**Mitogen-activated protein kinase 1 (MPK1) in Oryza sativa [Q84UI5]**

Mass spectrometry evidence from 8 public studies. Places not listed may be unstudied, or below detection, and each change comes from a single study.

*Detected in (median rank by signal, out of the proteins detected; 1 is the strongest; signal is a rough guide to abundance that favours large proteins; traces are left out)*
* leaf (Oryza sativa with Magnaporthe oryzae) [no. 820 of 2300 (1 study)]
* seedling [no. 1100 of 4200 (1 study)]
* shoot (Oryza sativa with Rhizoctonia solani) [no. 1400 of 4300 (1 study)]
* shoot [no. 1400 of 4300 (1 study)]
* anther [no. 870 of 1700 (1 study)]
* leaf [no. 1700 of 6200 (5 studies, 560 to 2200)]
* seed [no. 2000 of 6000 (1 study)]